# Uncharacterized protein (PF3D7_1025900), Plasmodium falciparum

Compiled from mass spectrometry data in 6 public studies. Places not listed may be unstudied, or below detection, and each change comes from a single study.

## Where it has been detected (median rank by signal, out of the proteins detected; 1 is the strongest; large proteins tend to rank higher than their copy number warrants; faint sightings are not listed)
• cultured cells (Plasmodium falciparum with Homo sapiens); no. 1500 of 2500 (1 study)
• gametocytes; no. 2600 of 4300 (1 study)
• cultured cells; no. 2500 of 3800 (2 studies, 2300 to 2800)

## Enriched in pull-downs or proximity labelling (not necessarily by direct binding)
• streptavidin pull-downs from Plasmodium falciparum PfPhIL1-BirA-GFP blood-stage parasites vs streptavidin pull-downs from Plasmodium falciparum 3D7 blood-stage parasites; PhIL1-BirA-GFP with biotin vs wild-type 3D7 with biotin: 4× (n=2)
• streptavidin pull-downs from Plasmodium falciparum 3D7-iGP stage III gametocytes grown in human erythrocytes; SPM3-BirA*-GFP pull-down vs parental control pull-down: 2.2× (n=3)
• streptavidin pull-downs from PfFBXO1-TurboID Plasmodium falciparum schizonts; PfFBXO1-TurboID with biotin vs without biotin: quantified only in biotin (n=3)